**Probable phospholipid-transporting ATPase 11 (ALA11), Arabidopsis thaliana [Q9SAF5]**

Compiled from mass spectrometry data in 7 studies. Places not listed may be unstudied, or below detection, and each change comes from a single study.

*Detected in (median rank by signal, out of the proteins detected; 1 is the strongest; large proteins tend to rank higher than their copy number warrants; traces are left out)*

  root — rank 1700 of 7100 (2 studies, 240 to 3200)
  shoot — rank 2200 of 5000 (2 studies, 1200 to 3300)

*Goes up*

  nitrogen starvation vs control with nitrogen [Arabidopsis thaliana Col-0 plants]: quantified only in nitrogen starvation (n=4)
  nitrogen starvation vs control with nitrogen, in atg5 knockout [Arabidopsis thaliana plants]: quantified only in atg5 N starvation (n=4)
  nitrogen starvation vs control with nitrogen, in atg7 knockout [Arabidopsis thaliana plants]: quantified only in atg7 N starvation (n=4)
  nitrogen starvation vs control with nitrogen, in atg8 nine-gene mutant [Arabidopsis thaliana plants]: quantified only in atg8 N starvation (n=4)

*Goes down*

  pNHP1 line vs wild type [leaves of 28-day-old Arabidopsis thaliana plants]: 1.5x (n=3)
  pNHP2 line vs wild type [leaves of 28-day-old Arabidopsis thaliana plants]: 1.8x (n=3)
  proUBQ10::sfGFP-MfnG (OMY-producing) vs wild type [shoots of 14-day-old Arabidopsis thaliana seedlings grown on MS Gelzan plates]: 2.4x (n=3)

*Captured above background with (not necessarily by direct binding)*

  YFP-RH3 pull-down vs untransformed control, Pst DC3000 (HopZ1a) inoculated [anti-GFP pull-downs from leaves of adult Arabidopsis thaliana plants inoculated with Pseudomonas syringae pv. tomato DC3000 (HopZ1a)]: quantified only in RH3 HopZ1a (n=3)
  CASP1-TurboID vs cytosolic TurboID [streptavidin pull-downs from roots of Arabidopsis thaliana seedlings fed biotin]: quantified only in CASP1-TurboID (n=3)